Title: PPP4R2 – Protein phosphatase 4 regulatory subunit 2, Sus scrofa [A0A287AZP4]

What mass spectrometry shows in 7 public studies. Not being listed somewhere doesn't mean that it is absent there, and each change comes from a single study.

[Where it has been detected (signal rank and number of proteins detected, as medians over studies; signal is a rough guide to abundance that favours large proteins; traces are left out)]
• heart left ventricle | rank 1300 of 3500 (1 study)
• endometrium | rank 2000 of 5100 (1 study)
• proximal colon | rank 1800 of 3500 (1 study)
• granulosa cells | rank 2200 of 4300 (1 study)
• distal colon | rank 1900 of 3200 (1 study)
• pancreatic ductal organoids | rank 3100 of 8300 (1 study)
• pancreas | rank 3600 of 6500 (2 studies, 2900 to 4200)